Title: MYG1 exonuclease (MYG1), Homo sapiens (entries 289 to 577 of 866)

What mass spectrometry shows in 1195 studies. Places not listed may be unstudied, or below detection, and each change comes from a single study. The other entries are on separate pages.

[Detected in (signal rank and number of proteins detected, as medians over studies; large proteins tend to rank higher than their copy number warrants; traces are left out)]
• KM12SM cells — rank 1700 of 6700 (1 study)
• differentiated neurons — rank 1200 of 3200 (1 study)
• A673 cells — rank 1600 of 5900 (2 studies, 1200 to 1900)
• HL-60 cells — rank 1500 of 5500 (4 studies, 500 to 2700)
• embryoid bodies — rank 1800 of 7200 (1 study)
• dental pulp stem cells — rank 1400 of 4400 (1 study)
• exocrine pancreas — rank 1600 of 5800 (2 studies, 1300 to 1800)
• meibomian gland carcinoma cells — rank 1300 of 3800 (1 study)
• GP2d cells — rank 1600 of 6200 (1 study)
• A549-ACE2 cells (Homo sapiens with Severe acute respiratory syndrome coronavirus 2) — rank 1600 of 5700 (3 studies, 1200 to 1800)
• A549-ACE2 cells — rank 1600 of 5700 (3 studies, 1300 to 2000)
• DLD-1 cells — rank 1400 of 4200 (8 studies, middle half 1100 to 1400)
• organotypic epidermis — rank 1700 of 6700 (1 study)
• HaCaT cells — rank 1300 of 3900 (7 studies, 860 to 4000)
• T cells — rank 1300 of 3900 (6 studies, 1000 to 2000)
• A549-ACE2 cells (Homo sapiens with Severe acute respiratory syndrome-related coronavirus) — rank 1600 of 5700 (1 study)
• A431/CCKBR cells — rank 1200 of 3500 (1 study)
• P12-ICHIKAWA cells — rank 1200 of 3300 (1 study)
• mesenchymal stem cells — rank 1700 of 6300 (3 studies, 1100 to 1900)
• MO3.13 cells — rank 860 of 1700 (3 studies, 730 to 1200)
• EBC-1 cells — rank 1500 of 5000 (2 studies, 870 to 2100)
• MDA-MB-231-LM2 cells — rank 1600 of 5600 (1 study)
• anterior lens capsule — rank 1600 of 5500 (1 study)
• stem cell-derived cerebral organoids — rank 1600 of 5600 (1 study)
• umbilical vein endothelial cells — rank 1600 of 5600 (4 studies, 1600 to 2200)
• placenta barrier model — rank 1800 of 7000 (1 study)
• mesangial cells — rank 1700 of 6800 (1 study)
• trophoblast stem cells — rank 1500 of 5200 (2 studies, 1200 to 1900)
• naive pluripotent stem cells — rank 1400 of 4300 (1 study)
• glioblastoma stem cells — rank 1200 of 3400 (1 study)
• skin organoid epidermis — rank 1800 of 7100 (1 study)
• RT-112 cells — rank 1100 of 2600 (2 studies, 890 to 1300)
• cortical organoids — rank 1500 of 4900 (4 studies, 1300 to 1800)
• H4 cells — rank 1500 of 5100 (1 study)
• kidney organoids — rank 1300 of 3800 (2 studies, 1000 to 1700)
• KURAMOCHI cells — rank 1500 of 5100 (1 study)
• oral squamous cell carcinoma — rank 1500 of 4600 (1 study)
• kidney tubulointerstitium — rank 1800 of 6800 (1 study)
• UPMD2 cells — rank 1200 of 3200 (1 study)
• leukemic stem/progenitor cells — rank 1900 of 7800 (1 study)
• epidermis — rank 1100 of 2400 (2 studies, 970 to 1200)
• frontal lobe — rank 1200 of 3000 (1 study)
• MOLT-16 cells — rank 1300 of 3400 (1 study)
• MRC-5 cells — rank 1700 of 5900 (1 study)
• neuroblastoma cells — rank 870 of 1600 (3 studies, 440 to 1400)
• Merkel cell carcinoma xenograft tumor (Homo sapiens with Mus musculus) — rank 2300 of 11000 (1 study)
• WPMY-1 cells — rank 1200 of 3100 (1 study)
• PEO1 cells — rank 1800 of 6300 (1 study)
• MKL-1 cells (Homo sapiens with Merkel cell polyomavirus) — rank 1400 of 3900 (1 study)
• retinal pigment epithelium — rank 1900 of 7100 (1 study)
• glioblastoma cells — rank 1600 of 5400 (4 studies, 920 to 2300)
• fibroblasts (Homo sapiens with human cytomegalovirus) — rank 1800 of 6600 (1 study)
• Capan-2 cells — rank 1400 of 3700 (2 studies, 1300 to 1400)
• rectal cancer — rank 1400 of 4000 (1 study)
• brain — rank 1500 of 4700 (5 studies, 950 to 2500)
• LNCaP AI cells — rank 1800 of 6700 (1 study)
• NUGC cells — rank 1100 of 2200 (1 study)
• glioma stem cells — rank 1900 of 7000 (3 studies, 630 to 2200)
• cardiac organoids — rank 1600 of 5200 (2 studies, 1500 to 1800)
• Ewing sarcoma xenograft tumors (Homo sapiens with Mus musculus) — rank 1700 of 5600 (1 study)
• skin — rank 1400 of 3700 (7 studies, 950 to 2500)
• hCMEC/D3 cells — rank 1700 of 5500 (2 studies, 1200 to 2100)
• dermal fibroblasts — rank 1700 of 5300 (8 studies, middle half 1400 to 1800)
• C-33 A cells — rank 840 of 1400 (1 study)
• iPSC-derived neural stem cells — rank 880 of 1500 (1 study)
• HFE cells — rank 930 of 1700 (1 study)
• MRC-5 cells (Homo sapiens with Simian adenovirus Y25 with Severe acute respiratory syndrome coronavirus 2) — rank 1700 of 5900 (1 study)
• PL45 cells — rank 1100 of 2500 (1 study)
• cultured cancer cells — rank 2100 of 8300 (1 study)
• colorectal adenoma — rank 1600 of 5200 (2 studies, 1500 to 1800)
• tumor pericytes — rank 1700 of 5600 (1 study)
• dermis — rank 1100 of 2500 (2 studies, 790 to 1500)
• BT-549 cells — rank 1700 of 5900 (4 studies, 860 to 2200)
• SUIT-2 cells — rank 1100 of 2300 (2 studies)
• HPAF-II cells — rank 1200 of 2700 (3 studies, 710 to 1200)
• SCaBER cells — rank 1700 of 5400 (1 study)
• HK-2 cells (Homo sapiens with Severe acute respiratory syndrome coronavirus 2) — rank 1500 of 4300 (1 study)
• activated CD4+ T cells — rank 1300 of 3400 (1 study)
• ALL-SIL cells — rank 1300 of 3300 (1 study)
• imBMEP-A cells — rank 1400 of 3500 (1 study)
• SU-DIPGXIII cells — rank 1200 of 2600 (1 study)
• C-28/I2 cells — rank 1400 of 3800 (1 study)
• A549 cells (Homo sapiens with Influenza B virus) — rank 1700 of 5300 (1 study)
• 1BR3-hTERT cells — rank 2000 of 7400 (1 study)
• iPSC-derived midbrain progenitor cells — rank 1900 of 6700 (1 study)
• ML-2 cells — rank 1800 of 5800 (1 study)
• 22Rv1 cells — rank 1700 of 5100 (8 studies, middle half 1100 to 2100)
• SD-1 cells — rank 1800 of 5700 (1 study)
• H1688 cells — rank 1100 of 2200 (1 study)
• LN-18 cells — rank 1100 of 2300 (1 study)
• chronic lymphocytic leukemia cells — rank 1400 of 3800 (3 studies, 1300 to 1500)
• KYSE-270 cells — rank 2100 of 8300 (1 study)
• intermediate monocytes — rank 1500 of 4100 (1 study)
• HCC1937 cells — rank 1500 of 4100 (1 study)
• Hs 578T cells — rank 1800 of 5600 (2 studies, 1200 to 2300)
• PeTa cells — rank 1400 of 3700 (1 study)
• HEL cells — rank 1700 of 5500 (1 study)
• bone marrow mesenchymal progenitor cells — rank 1400 of 3500 (1 study)
• IMR-90 cells — rank 2000 of 7500 (1 study)
• MV4-11 cells — rank 1900 of 6300 (6 studies, 1600 to 2100)
• bone marrow mesenchymal stromal cells — rank 1600 of 4800 (2 studies, 1500 to 1800)
• skeletal muscle fibers — rank 1300 of 3200 (1 study)
• pluripotent stem cell-derived neurons — rank 1500 of 4100 (1 study)
• osteosarcoma cells — rank 2000 of 7100 (1 study)
• iPSC-derived neural stem cells (Homo sapiens with Dengue virus) — rank 920 of 1500 (1 study)
• synovial fibroblasts — rank 1800 of 6000 (1 study)
• RS4;11 cells — rank 1800 of 5800 (1 study)
• HPB-ALL cells — rank 1400 of 3200 (1 study)
• mammary epithelial and breast cancer cell lines — rank 1600 of 4300 (1 study)
• iPSC-derived neural stem cells (Homo sapiens with Zika virus) — rank 920 of 1500 (1 study)
• colorectal cancer organoids — rank 1900 of 6200 (3 studies, 1500 to 2500)
• SK-BR-3 cells — rank 1800 of 5600 (3 studies, 1600 to 2100)
• Hs 766T cells — rank 1200 of 2700 (1 study)
• Ishikawa cells — rank 1800 of 5400 (2 studies, 1300 to 2200)
• HLE-B3 cells — rank 1600 of 4600 (1 study)
• THP-1 cells — rank 1800 of 5500 (14 studies, middle half 1500 to 2200)
• embryonic stem cells — rank 2000 of 7100 (6 studies, 1400 to 4000)
• RPE1 cells — rank 1300 of 3000 (5 studies, 390 to 2200)
• bronchoalveolar lavage fluid — rank 1100 of 2000 (3 studies, 700 to 2900)
• WaGa cells (Homo sapiens with Merkel cell polyomavirus) — rank 1600 of 4200 (1 study)
• A-498 cells — rank 1800 of 5300 (2 studies, 1200 to 2400)
• naive T cells — rank 1800 of 5400 (1 study)
• RPTEC/TERT1 cells — rank 1400 of 3300 (2 studies)
• 143B cells — rank 1600 of 4500 (1 study)
• SET-2 cells — rank 1900 of 5900 (1 study)
• HPAC cells — rank 1600 of 4300 (2 studies, 1400 to 1800)
• MCF7 and T47D cells — rank 2100 of 7400 (1 study)
• kidney — rank 1600 of 4200 (4 studies, 1100 to 4400)
• prostate cancer organoids — rank 2100 of 7100 (1 study)
• differentiated SH-SY5Y cells — rank 890 of 1300 (1 study)
• MCF10A cells — rank 1800 of 5600 (9 studies, middle half 1800 to 2100)
• tear fluid — rank 1300 of 3000 (3 studies, 1300 to 1500)
• MDA-MB-231 cells — rank 1700 of 4700 (34 studies, middle half 1300 to 2000)
• small airway — rank 1300 of 2600 (1 study)
• iPSC-derived neural cells — rank 2200 of 8300 (1 study)
• epithelial cells — rank 1300 of 2900 (1 study)
• NCI-H292 cells — rank 1100 of 2000 (1 study)
• lung airway cells — rank 960 of 1500 (1 study)
• HEL92.1.7 cells — rank 1900 of 5800 (1 study)
• KGN cells — rank 1600 of 4100 (3 studies, 1300 to 1900)
• NCM460 cells — rank 910 of 1300 (1 study)
• MDA-MB-436 cells — rank 1000 of 1600 (1 study)
• dermal microvascular endothelial cells — rank 2000 of 6700 (2 studies, 700 to 3400)
• internal thoracic artery endothelial cells — rank 1400 of 3000 (1 study)
• Huh7 cells (Homo sapiens with SARS coronavirus) — rank 2000 of 6500 (1 study)
• cancer cell lines — rank 2100 of 6900 (2 studies, 1500 to 2600)
• iPS cells — rank 1600 of 3800 (4 studies, 1200 to 1800)
• DU145 cells — rank 2000 of 6200 (2 studies, 1800 to 2200)
• PANC-1 and stellate cell co-culture — rank 1200 of 2200 (1 study)
• N/TERT keratinocytes — rank 1700 of 4700 (1 study)
• MOLT-4 cells — rank 1900 of 5600 (2 studies, 1600 to 2200)
• regulatory T cells — rank 1400 of 3100 (1 study)
• OE33 cells — rank 1700 of 4600 (2 studies, 1700 to 1800)
• THP-1 macrophages — rank 1800 of 4900 (7 studies, 1600 to 2500)
• gingival crevicular fluid (Homo sapiens with microbial community) — rank 1300 of 2500 (1 study)
• skin fibroblasts — rank 1700 of 4300 (8 studies, middle half 1500 to 1900)
• UMRC-2 cells — rank 1300 of 2400 (1 study)
• HepaRG cells — rank 1200 of 2200 (3 studies, 970 to 1300)
• thyroid gland — rank 1600 of 4100 (2 studies, 1300 to 2000)
• kidney tubular epithelial cells — rank 2500 of 9200 (1 study)
• RERF-LC-KJ cells — rank 1500 of 3300 (1 study)
• vertebra bone marrow — rank 1900 of 5400 (1 study)
• thymus — rank 1400 of 3100 (1 study)
• HGEK-16 gingival keratinocytes (Homo sapiens with Aggregatibacter aphrophilus) — rank 1500 of 3300 (1 study)
• Huh7 cells (Homo sapiens with MERS coronavirus) — rank 2100 of 6900 (1 study)
• U251 cells — rank 1900 of 5400 (3 studies, 1200 to 2000)
• neuroepithelial stem cells — rank 1500 of 3200 (1 study)
• iPSC-derived macrophages — rank 1700 of 4500 (4 studies, 1400 to 2400)
• NB4 cells — rank 1800 of 4900 (2 studies, 1500 to 2100)
• Expi293F cells — rank 1500 of 3400 (1 study)
• ovarian tumor — rank 2200 of 7300 (3 studies, 1500 to 2300)
• triple-negative breast cancer cells — rank 1200 of 2300 (1 study)
• cartilage chondrocytes — rank 1500 of 3100 (1 study)
• SIG-M5 cells — rank 2000 of 5800 (1 study)
• HK-2 cells — rank 1800 of 4600 (2 studies, 340 to 3200)
• stem cell-derived cardiomyocyte aggregates — rank 1600 of 4000 (1 study)
• SW48 cells — rank 1500 of 3400 (1 study)
• iPSC-derived astrocytes — rank 2200 of 6800 (4 studies, 1100 to 3600)
• HPDE cells — rank 1300 of 2500 (1 study)
• iPSC-derived neuronal cells — rank 2300 of 7600 (1 study)
• CD8+ T cells — rank 1400 of 2800 (2 studies, 1200 to 1600)
• OV231 cells — rank 2200 of 7200 (1 study)
• ovarian carcinoma — rank 1800 of 4400 (1 study)
• RCC4 cells — rank 2100 of 6300 (1 study)
• pheochromocytoma cells — rank 1600 of 3600 (1 study)
• adrenal gland — rank 2100 of 6300 (3 studies, 1700 to 2400)
• sputum — rank 1400 of 2600 (1 study)
• granulosa cells — rank 1700 of 4000 (4 studies, 1300 to 2200)
• OCI-AML5 cells — rank 2100 of 5900 (1 study)
• HGEK-16 gingival keratinocytes — rank 1500 of 3100 (1 study)
• 293T cells — rank 2000 of 5400 (2 studies, 1400 to 2600)
• Caco-2 cells (Homo sapiens with Severe acute respiratory syndrome coronavirus 2) — rank 1900 of 5100 (4 studies, 1200 to 2400)
• HGEK-16 gingival keratinocytes (Homo sapiens with Aggregatibacter actinomycetemcomitans) — rank 1600 of 3300 (1 study)
• CD4+ T cells — rank 2400 of 7700 (2 studies, 1300 to 3400)
• THP-1 macrophages (Homo sapiens with Vaccinia virus) — rank 2300 of 7200 (1 study)
• endometrium — rank 1700 of 4000 (1 study)
• Kasumi-1 cells — rank 1800 of 4500 (3 studies, 1300 to 2400)
• thyroid — rank 1200 of 1900 (1 study)
• umbilical cord blood — rank 1300 of 2200 (1 study)
• esophagus — rank 2100 of 5900 (2 studies, 1700 to 2500)
• microglia — rank 2300 of 7200 (1 study)
• differentiated neural progenitor cells — rank 2100 of 5900 (1 study)
• keratinocytes — rank 1700 of 4100 (6 studies, 1500 to 2200)
• temporal artery — rank 1800 of 4200 (1 study)
• T2 cells — rank 1900 of 4700 (1 study)
• colon organoids — rank 2000 of 5400 (2 studies, 1900 to 2100)
• AML cells — rank 2100 of 5800 (4 studies, 1400 to 2900)
• PC-3 and PC-3M cells — rank 1400 of 2600 (1 study)
• ChiPS4 cells — rank 1700 of 3900 (1 study)
• breast — rank 2200 of 6600 (2 studies, 2000 to 2500)
• Calu-3 cells (Homo sapiens with Severe acute respiratory syndrome coronavirus 2) — rank 2400 of 7400 (4 studies, 1200 to 3200)
• memory T cells — rank 2000 of 5500 (1 study)
• pancreatic islets — rank 1900 of 4700 (3 studies, 1100 to 2500)
• cardiac fibroblasts — rank 1600 of 3200 (2 studies, 1500 to 1600)
• induced regulatory T cells — rank 1600 of 3500 (1 study)
• monocyte-derived macrophages — rank 2100 of 5700 (6 studies, 1200 to 3000)
• lung — rank 2100 of 5800 (5 studies, 1300 to 3600)
• MD55A3 cells — rank 2400 of 7700 (1 study)
• bone marrow leukemic blasts — rank 1300 of 2200 (1 study)
• JeKo-1 cells — rank 2100 of 5500 (1 study)
• neural stem cell spheroids — rank 1400 of 2600 (1 study)
• HFFF-TERT fibroblasts (Homo sapiens with human cytomegalovirus) — rank 2100 of 5800 (1 study)
• pancreatic ductal adenocarcinoma xenograft (Homo sapiens with Mus musculus) — rank 1500 of 2800 (1 study)
• OCI-AML2 cells — rank 2000 of 5200 (2 studies, 1400 to 2600)
• honeycomb cyst airway — rank 1700 of 3500 (1 study)
• MIA PaCa-2 cells — rank 2000 of 5200 (9 studies, middle half 1700 to 2100)
• hepatic progenitor cells — rank 1600 of 3400 (1 study)
• pericytes (Homo sapiens with Severe acute respiratory syndrome coronavirus 2) — rank 2300 of 6500 (1 study)
• PLB-985 cells — rank 2200 of 5900 (1 study)
• SU.86.86 cells — rank 2500 of 7900 (1 study)
• pericytes — rank 2300 of 6500 (1 study)
• pericytes (Homo sapiens with Human immunodeficiency virus 1 with Severe acute respiratory syndrome coronavirus 2) — rank 2300 of 6500 (1 study)
• lymphoblastoid cells — rank 1700 of 3600 (2 studies)
• skull bone marrow — rank 1900 of 4300 (1 study)
• Huh7 cells (Homo sapiens with Severe acute respiratory syndrome coronavirus 2) — rank 2200 of 5900 (2 studies, 1600 to 2700)
• coronary artery smooth muscle cells — rank 1700 of 3600 (2 studies, 1500 to 1900)
• NCI-H1568 cells — rank 2400 of 7200 (1 study)
• KBM-7 cells — rank 2500 of 7500 (1 study)
• CD3+ T cells — rank 1600 of 3100 (1 study)
• myotubes — rank 1700 of 3500 (2 studies, 1300 to 2100)
• HGEK-16 gingival keratinocytes (Homo sapiens with Aggregatibacter aphrophilus with Aggregatibacter actinomycetemcomitans) — rank 1600 of 3300 (1 study)
• metastatic pancreatic ductal adenocarcinoma tumor — rank 2400 of 7000 (1 study)
• HFF-1 cells — rank 2100 of 5400 (3 studies, 2000 to 2500)
• fibroblasts — rank 2400 of 6800 (5 studies, 1300 to 4600)
• white matter — rank 1700 of 3600 (3 studies, 1500 to 3300)
• OCI-AML3 cells — rank 1900 of 4300 (3 studies, 1600 to 2300)
• breast tumor — rank 1900 of 4100 (7 studies, 730 to 2100)
• 293T cells (Homo sapiens with Severe acute respiratory syndrome coronavirus 2) — rank 2500 of 7600 (1 study)
• gastric cancer cell lines — rank 2500 of 7500 (1 study)
• placenta — rank 1500 of 2500 (1 study)
• occipital artery — rank 1900 of 4200 (1 study)
• jejunal enterocytes — rank 2300 of 6200 (1 study)
• aortic valve — rank 1800 of 3800 (1 study)
• U1 cells (Homo sapiens with Human immunodeficiency virus 1) — rank 2400 of 6400 (1 study)
• A549 cells (Homo sapiens with Human adenovirus C serotype 5) — rank 2200 of 5600 (1 study)
• MDA-MB-468 cells — rank 2200 of 5600 (5 studies, 1500 to 3100)
• Calu-3 cells — rank 2500 of 7400 (2 studies, 1700 to 3300)
• myoblasts — rank 1500 of 2700 (2 studies, 1300 to 1700)
• frontal cortex — rank 2200 of 5500 (2 studies, 1800 to 2600)
• liver — rank 2100 of 4800 (16 studies, middle half 1800 to 2400)
• C3A cells — rank 1700 of 3400 (1 study)
• myoblasts (Homo sapiens with Zika virus) — rank 1700 of 3300 (1 study)
• ARPE-19 cells — rank 2400 of 6600 (2 studies, 1700 to 3100)
• olfactory bulb — rank 1500 of 2700 (1 study)
• peripheral blood leukocytes — rank 1900 of 4100 (1 study)
• SW1710 cells — rank 1500 of 2500 (1 study)
• Huh7 xenograft tumor (Homo sapiens with Mus musculus) — rank 2000 of 4400 (1 study)
• iPSC-derived astrocytes (Homo sapiens with JC polyomavirus) — rank 2600 of 7600 (1 study)
• Tig120 fibroblasts — rank 1800 of 3500 (1 study)
• bronchial epithelial cells — rank 2000 of 4600 (2 studies, 1700 to 2400)
• ABC-1 cells — rank 1700 of 3300 (1 study)
• pancreas — rank 2000 of 4500 (5 studies, 1800 to 2800)
• prostate cancer cells — rank 2800 of 8400 (2 studies, 1700 to 3800)
• HFFF-TERT fibroblasts — rank 2500 of 6900 (2 studies, 1800 to 3300)
• kidney cortex — rank 2100 of 4600 (2 studies, 2000 to 2100)
• head and neck squamous cell carcinoma tumor — rank 2900 of 9200 (1 study)
• podocytes — rank 1500 of 2400 (1 study)
• bronchial epithelial cells (Homo sapiens with Severe acute respiratory syndrome-related coronavirus) — rank 2200 of 5400 (1 study)
• H460 cells — rank 1700 of 3000 (1 study)
• KM12L4a cells — rank 2300 of 5600 (1 study)
• cytotrophoblast progenitor cells — rank 1600 of 2900 (1 study)
• adipocytes — rank 1900 of 3700 (2 studies, 1500 to 2200)
• hepatocyte spheroids — rank 1700 of 3200 (3 studies, 1500 to 2100)
• CD4+CCR6+ T cells — rank 2200 of 5000 (1 study)
• conventional CD4+ T cells — rank 1700 of 3000 (1 study)
• MUTZ-3 cells — rank 2000 of 4200 (1 study)
• HSMM-C3 cells — rank 2000 of 4100 (1 study)
• HFFF-TERT fibroblasts (Homo sapiens with Vaccinia virus) — rank 2600 of 6900 (2 studies, 1800 to 3300)
• uterine fluid — rank 1500 of 2400 (1 study)